# LOC106583604, Keratin, type II cytoskeletal 8-like in Salmo salar

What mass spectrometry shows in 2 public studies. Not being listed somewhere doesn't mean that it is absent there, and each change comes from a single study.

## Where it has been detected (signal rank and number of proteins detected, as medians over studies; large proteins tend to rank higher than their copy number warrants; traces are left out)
- skin mucus  #72 of 860 (1 study)
- pituitary gland  #1700 of 9400 (1 study)
- telencephalon  #5900 of 9700 (1 study)